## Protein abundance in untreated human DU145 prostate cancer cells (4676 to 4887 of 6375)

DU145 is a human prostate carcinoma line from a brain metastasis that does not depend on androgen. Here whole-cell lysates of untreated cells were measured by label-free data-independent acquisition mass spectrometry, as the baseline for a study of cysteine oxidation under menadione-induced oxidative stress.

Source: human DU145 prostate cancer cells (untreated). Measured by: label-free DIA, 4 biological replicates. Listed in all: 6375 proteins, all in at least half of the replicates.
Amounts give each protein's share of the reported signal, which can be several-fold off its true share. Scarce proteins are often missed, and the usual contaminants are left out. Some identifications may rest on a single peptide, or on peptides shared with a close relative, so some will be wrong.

gene	protein name	abundance (ppm)	found in
WLS	Protein wntless homolog	13	4/4
AKT2	RAC-beta serine/threonine-protein kinase	13	4/4
ACAP2	Arf-GAP with coiled-coil, ANK repeat and PH domain-containing protein 2	13	4/4
SEMA4D	Semaphorin-4D	13	3/4
DCP1A	mRNA-decapping enzyme 1A	13	4/4
MED30	Mediator of RNA polymerase II transcription subunit 30	13	4/4
SULT1A3/SULT1A4	Sulfotransferase 1A3	13	4/4
CCDC12	Coiled-coil domain-containing protein 12	13	4/4
DDX31	ATP-dependent DNA helicase DDX31	13	4/4
EXOC2	Exocyst complex component 2	13	4/4
CANT1	Soluble calcium-activated nucleotidase 1	13	4/4
INTS5	Integrator complex subunit 5	13	4/4
ADD3	Gamma-adducin	13	4/4
SMOX	Spermine oxidase	13	4/4
TEX2	Testis-expressed protein 2	13	4/4
NSL1	Kinetochore-associated protein NSL1 homolog	13	4/4
IBA57	Iron-sulfur cluster assembly factor IBA57, mitochondrial	13	4/4
RCOR3	REST corepressor 3	13	4/4
VPS33B	Vacuolar protein sorting-associated protein 33B	13	4/4
HECTD3	E3 ubiquitin-protein ligase HECTD3	13	4/4
VPS11	Vacuolar protein sorting-associated protein 11 homolog	13	4/4
BACE2	Beta-secretase 2	13	4/4
DDX43	Probable ATP-dependent RNA helicase DDX43	13	4/4
CEP192	Centrosomal protein of 192 kDa	13	4/4
SSR3	Translocon-associated protein subunit gamma	13	4/4
ATE1	Arginyl-tRNA--protein transferase 1	13	4/4
SOWAHC	Ankyrin repeat domain-containing protein SOWAHC	13	4/4
NOA1	Nitric oxide-associated protein 1	13	4/4
CLGN	Calmegin	13	4/4
POM121C	Nuclear envelope pore membrane protein POM 121C	13	4/4
SSH1	Protein phosphatase Slingshot homolog 1	13	4/4
TPGS1	Tubulin polyglutamylase complex subunit 1	13	4/4
ALG10/ALG10B	Dol-P-Glc:Glc(2)Man(9)GlcNAc(2)-PP-Dol alpha-1,2-glucosyltransferase	13	4/4
FRMD6	FERM domain-containing protein 6	13	4/4
ZNRF2	E3 ubiquitin-protein ligase ZNRF2	13	4/4
ORC3	Origin recognition complex subunit 3	13	4/4
RBM47	RNA-binding protein 47	13	4/4
DDX59	Probable ATP-dependent RNA helicase DDX59	13	4/4
MRTFB	Myocardin-related transcription factor B	13	4/4
FANCD2	Fanconi anemia group D2 protein	13	4/4
DUSP22	Dual specificity protein phosphatase 22	13	4/4
UBR1	E3 ubiquitin-protein ligase UBR1	13	4/4
IFT74	Intraflagellar transport protein 74 homolog	13	4/4
MTUS1	Microtubule-associated tumor suppressor 1	13	4/4
TFPI	Tissue factor pathway inhibitor	13	4/4
RUSC1	AP-4 complex accessory subunit RUSC1	13	4/4
BSDC1	BSD domain-containing protein 1	13	4/4
CACTIN	Splicing factor Cactin	13	4/4
OIP5	Protein Mis18-beta	13	4/4
ZNHIT3	Zinc finger HIT domain-containing protein 3	13	4/4
ECSIT	Evolutionarily conserved signaling intermediate in Toll pathway, mitochondrial	13	4/4
NFRKB	Nuclear factor related to kappa-B-binding protein	13	4/4
SIRT6	NAD-dependent protein deacylase sirtuin-6	13	4/4
C1orf198	Uncharacterized protein C1orf198	13	4/4
THADA	tRNA (32-2'-O)-methyltransferase regulator THADA	13	4/4
ZFYVE1	Zinc finger FYVE domain-containing protein 1	13	4/4
SNX8	Sorting nexin-8	13	4/4
PUDP	Pseudouridine-5'-phosphatase	12	4/4
SLC25A19	Mitochondrial thiamine pyrophosphate carrier	12	4/4
PRKCA	Protein kinase C alpha type	12	4/4
APOBEC3C	DNA dC->dU-editing enzyme APOBEC-3C	12	4/4
KCTD10	BTB/POZ domain-containing adapter for CUL3-mediated RhoA degradation protein 3	12	4/4
HS2ST1	Heparan sulfate 2-O-sulfotransferase 1	12	4/4
TNRC6B	Trinucleotide repeat-containing gene 6B protein	12	4/4
ATAD3B	ATPase family AAA domain-containing protein 3B	12	4/4
JAK1	Tyrosine-protein kinase JAK1	12	4/4
FAM32A	Protein FAM32A	12	4/4
USP28	Ubiquitin carboxyl-terminal hydrolase 28	12	4/4
C1orf122	Uncharacterized protein C1orf122	12	4/4
WIZ	Protein Wiz	12	4/4
UBASH3B	Ubiquitin-associated and SH3 domain-containing protein B	12	4/4
DOCK9	Dedicator of cytokinesis protein 9	12	4/4
CLN6	Ceroid-lipofuscinosis neuronal protein 6	12	4/4
CDKN2C	Cyclin-dependent kinase 4 inhibitor C	12	4/4
ISG20	Interferon-stimulated gene 20 kDa protein	12	4/4
MED25	Mediator of RNA polymerase II transcription subunit 25	12	4/4
SETDB1	Histone-lysine N-methyltransferase SETDB1	12	4/4
AGPAT5	1-acyl-sn-glycerol-3-phosphate acyltransferase epsilon	12	4/4
MIER1	Mesoderm induction early response protein 1	12	4/4
IDH3G	Isocitrate dehydrogenase [NAD] subunit gamma, mitochondrial	12	4/4
BBLN	Bublin coiled-coil protein	12	4/4
ZC2HC1A	Zinc finger C2HC domain-containing protein 1A	12	4/4
AP1S2	AP-1 complex subunit sigma-2	12	4/4
ZC3H7A	Zinc finger CCCH domain-containing protein 7A	12	4/4
ALKBH8	tRNA (carboxymethyluridine(34)-5-O)-methyltransferase ALKBH8	12	4/4
ASB3	Ankyrin repeat and SOCS box protein 3	12	4/4
UXS1	UDP-glucuronic acid decarboxylase 1	12	4/4
TOP3A	DNA topoisomerase 3-alpha	12	4/4
PLSCR3	Phospholipid scramblase 3	12	4/4
UBAC1	Ubiquitin-associated domain-containing protein 1	12	4/4
STX16	Syntaxin-16	12	4/4
DSCC1	Sister chromatid cohesion protein DCC1	12	4/4
TXNRD3	Thioredoxin reductase 3	12	4/4
COX7B	Cytochrome c oxidase subunit 7B, mitochondrial	12	4/4
MRC2	C-type mannose receptor 2	12	4/4
FANCG	Fanconi anemia group G protein	12	4/4
FPGS	Folylpolyglutamate synthase, mitochondrial	12	4/4
BAG5	BAG family molecular chaperone regulator 5	12	4/4
PMM1	Phosphomannomutase 1	12	4/4
ZNF346	Zinc finger protein 346	12	4/4
GPR89A/GPR89B	Golgi pH regulator A	12	4/4
DYRK1A	Dual specificity tyrosine-phosphorylation-regulated kinase 1A	12	4/4
GEMIN8	Gem-associated protein 8	12	4/4
SH2D3A	SH2 domain-containing protein 3A	12	4/4
EHMT1	Histone-lysine N-methyltransferase EHMT1	12	4/4
SMG1	Serine/threonine-protein kinase SMG1	12	4/4
ACADS	Short-chain specific acyl-CoA dehydrogenase, mitochondrial	12	4/4
POLR2F	DNA-directed RNA polymerases I, II, and III subunit RPABC2	12	4/4
SLC35F2	Solute carrier family 35 member F2	12	4/4
PHF10	PHD finger protein 10	12	4/4
KIF4A	Chromosome-associated kinesin KIF4A	12	4/4
ERCC6L	DNA excision repair protein ERCC-6-like	12	4/4
C9orf40	Uncharacterized protein C9orf40	12	4/4
ZNG1B/ZNG1A	Zinc-regulated GTPase metalloprotein activator 1B	12	4/4
CYFIP2	Cytoplasmic FMR1-interacting protein 2	12	4/4
PRCP	Lysosomal Pro-X carboxypeptidase	12	4/4
ATP11A	Phospholipid-transporting ATPase IH	12	4/4
KCTD14	BTB/POZ domain-containing protein KCTD14	12	4/4
PCCA	Propionyl-CoA carboxylase alpha chain, mitochondrial	12	4/4
INIP	SOSS complex subunit C	12	4/4
SGCE	Epsilon-sarcoglycan	12	4/4
PIP4P1	Type 1 phosphatidylinositol 4,5-bisphosphate 4-phosphatase	12	4/4
WWC1	Protein KIBRA	12	4/4
RWDD4	RWD domain-containing protein 4	12	4/4
B3GALT6	Beta-1,3-galactosyltransferase 6	12	4/4
MCAM	Cell surface glycoprotein MUC18	12	4/4
MAN1B1	Endoplasmic reticulum mannosyl-oligosaccharide 1,2-alpha-mannosidase	12	4/4
CGAS	Cyclic GMP-AMP synthase	12	4/4
FAM118B	Protein FAM118B	12	4/4
POLR1G	DNA-directed RNA polymerase I subunit RPA34	12	4/4
MLKL	Mixed lineage kinase domain-like protein	12	4/4
WDR37	WD repeat-containing protein 37	12	4/4
ARHGEF16	Rho guanine nucleotide exchange factor 16	12	4/4
PIEZO1	Piezo-type mechanosensitive ion channel component 1	12	4/4
NIPA1	Magnesium transporter NIPA1	12	3/4
LRP12	Low-density lipoprotein receptor-related protein 12	12	2/4
CDCA4	Cell division cycle-associated protein 4	12	4/4
CNOT11	CCR4-NOT transcription complex subunit 11	12	4/4
TRMT1	tRNA (guanine(26)-N(2))-dimethyltransferase	12	4/4
MTMR12	Myotubularin-related protein 12	12	4/4
SCN4A/SCN5A/SCN10A	Sodium channel protein type 4 subunit alpha	12	4/4
CFAP276	Cilia- and flagella-associated protein 276	12	4/4
BPHL	Serine hydrolase BPHL	12	4/4
INTS6	Integrator complex subunit 6	12	4/4
CAMSAP3	Calmodulin-regulated spectrin-associated protein 3	12	4/4
CFAP298	Cilia- and flagella-associated protein 298	12	4/4
FAM83G	Protein FAM83G	12	4/4
CAMSAP1	Calmodulin-regulated spectrin-associated protein 1	12	4/4
HPS3	BLOC-2 complex member HPS3	12	4/4
CYP2S1	Cytochrome P450 2S1	12	4/4
RAD51	DNA repair protein RAD51 homolog 1	12	4/4
RGPD3/RGPD4	RanBP2-like and GRIP domain-containing protein 3	12	2/4
CCNH	Cyclin-H	12	4/4
F3	Tissue factor	12	4/4
PLAAT3	Phospholipase A and acyltransferase 3	12	4/4
NUF2	Kinetochore protein Nuf2	12	4/4
HSD17B7	3-keto-steroid reductase/17-beta-hydroxysteroid dehydrogenase 7	12	4/4
TBC1D4	TBC1 domain family member 4	12	4/4
CDK5RAP2	CDK5 regulatory subunit-associated protein 2	12	4/4
NRBP2	Nuclear receptor-binding protein 2	12	4/4
RAC2	Ras-related C3 botulinum toxin substrate 2	12	4/4
MIS18A	Protein Mis18-alpha	12	4/4
TRIM23	E3 ubiquitin-protein ligase TRIM23	12	4/4
HERC5	E3 ISG15--protein ligase HERC5	12	4/4
ORC5	Origin recognition complex subunit 5	12	4/4
IGFBP3	Insulin-like growth factor-binding protein 3	12	4/4
CACUL1	CDK2-associated and cullin domain-containing protein 1	12	4/4
MTPAP	Poly(A) RNA polymerase, mitochondrial	12	4/4
AIF1L	Allograft inflammatory factor 1-like	12	4/4
FARS2	Phenylalanine--tRNA ligase, mitochondrial	11	4/4
ANKS3	Ankyrin repeat and SAM domain-containing protein 3	11	4/4
SMAP2	Stromal membrane-associated protein 2	11	4/4
PCDHB11	Protocadherin beta-11	11	2/4
XXYLT1	Xyloside xylosyltransferase 1	11	4/4
MT-ND6	NADH-ubiquinone oxidoreductase chain 6	11	4/4
DGCR8	Microprocessor complex subunit DGCR8	11	4/4
FHOD3	FH1/FH2 domain-containing protein 3	11	4/4
PLEKHG4	Puratrophin-1	11	4/4
PCF11	Pre-mRNA cleavage complex 2 protein Pcf11	11	4/4
TSEN54	tRNA-splicing endonuclease subunit Sen54	11	4/4
VARS2	Valine--tRNA ligase, mitochondrial	11	4/4
TRIM56	E3 ubiquitin-protein ligase TRIM56	11	4/4
SGK3	Serine/threonine-protein kinase Sgk3	11	4/4
ERCC2	General transcription and DNA repair factor IIH helicase subunit XPD	11	4/4
GTF2H2/GTF2H2C	General transcription factor IIH subunit 2	11	4/4
MRPL34	Large ribosomal subunit protein bL34m	11	4/4
UBR2	E3 ubiquitin-protein ligase UBR2	11	4/4
HYCC1	Hyccin	11	4/4
RNASEH2B	Ribonuclease H2 subunit B	11	4/4
TAF10	Transcription initiation factor TFIID subunit 10	11	4/4
HFE	Hereditary hemochromatosis protein	11	4/4
PARG	Poly(ADP-ribose) glycohydrolase	11	4/4
ATN1	Atrophin-1	11	4/4
FBXO7	F-box only protein 7	11	4/4
TRIM4	E3 ubiquitin-protein ligase TRIM4	11	4/4
PUS7L	Pseudouridylate synthase PUS7L	11	4/4
PHACTR4	Phosphatase and actin regulator 4	11	4/4
KDELR2	ER lumen protein-retaining receptor 2	11	4/4
GOLPH3L	Golgi phosphoprotein 3-like	11	4/4
ANAPC4	Anaphase-promoting complex subunit 4	11	4/4
HSF1	Heat shock factor protein 1	11	4/4
FAM241A	Uncharacterized protein FAM241A	11	4/4
IL1RAP	Interleukin-1 receptor accessory protein	11	4/4
MED6	Mediator of RNA polymerase II transcription subunit 6	11	4/4
WDR83	WD repeat domain-containing protein 83	11	4/4
CHCHD4	Mitochondrial intermembrane space import and assembly protein 40	11	4/4
RTN4IP1	NAD(P)H oxidoreductase RTN4IP1, mitochondrial	11	4/4
ZBED1	E3 SUMO-protein ligase ZBED1	11	4/4
POMGNT2	Protein O-linked-mannose beta-1,4-N-acetylglucosaminyltransferase 2	11	3/4
COG2	Conserved oligomeric Golgi complex subunit 2	11	4/4
NSD2	Histone-lysine N-methyltransferase NSD2	11	4/4
MGAT4B	Alpha-1,3-mannosyl-glycoprotein 4-beta-N-acetylglucosaminyltransferase B	11	4/4